## HER2, Glutamyl-tRNA(Gln) amidotransferase subunit A, mitochondrial, Saccharomyces cerevisiae

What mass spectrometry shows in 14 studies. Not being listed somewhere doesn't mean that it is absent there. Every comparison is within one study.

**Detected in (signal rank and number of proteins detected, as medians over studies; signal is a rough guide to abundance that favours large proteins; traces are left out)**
  cultured cells	no. 2100 of 3700 (10 studies, middle half 2000 to 2500)

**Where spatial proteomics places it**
  mitochondrion	yeast cells

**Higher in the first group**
  exponentially growing Saccharomyces cerevisiae W303 cells in YEPD medium at 25 °C; ubc4 deletion vs wild type: 1.3x (n=3)

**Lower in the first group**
  Saccharomyces cerevisiae cells; 2 h recovery vs YPE growth, wild type: 1.7x (n=3)
  clarified lysate of Saccharomyces cerevisiae BY4742 cells from log-phase culture; desiccated and rehydrated soluble fraction vs total lysate: 2.4x (n=3)

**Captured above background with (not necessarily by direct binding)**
  streptavidin pull-downs of desthiobiotin-labeled proteins from Saccharomyces cerevisiae cells; DestniID-Odc1 proximity labeling vs empty-vector control: quantified only in DestniID-Odc1 (n=3)